**Neurospora crassa NCU00768 mRNA binding post-transcriptional regulator**

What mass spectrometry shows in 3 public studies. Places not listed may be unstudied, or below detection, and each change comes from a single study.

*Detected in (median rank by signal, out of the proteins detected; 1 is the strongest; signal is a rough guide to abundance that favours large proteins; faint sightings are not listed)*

conidia — rank 560 of 3600 (1 study)
cultured cells — rank 600 of 3200 (2 studies, 530 to 660)
mycelium — rank 740 of 3600 (1 study)